Equus caballus GNPDA2, Glucosamine-6-phosphate isomerase

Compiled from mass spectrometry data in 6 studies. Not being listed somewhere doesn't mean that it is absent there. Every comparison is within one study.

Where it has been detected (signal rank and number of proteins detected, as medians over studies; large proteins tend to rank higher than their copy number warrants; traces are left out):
- articular cartilage	rank 540 of 3000 (1 study)
- right atrium	rank 820 of 3900 (2 studies, 460 to 1200)
- left atrium	rank 820 of 3800 (2 studies, 470 to 1200)
- left ventricle	rank 960 of 3600 (2 studies, 440 to 1500)
- right ventricle	rank 1300 of 4600 (1 study)
- superficial digital flexor tendon	rank 1500 of 4600 (1 study)
- common digital extensor tendon	rank 1500 of 3800 (1 study)
- deep digital flexor tendon	rank 1600 of 3900 (1 study)
- endometrium	rank 1300 of 2000 (1 study)
- myofibroblasts	rank 2200 of 3200 (1 study)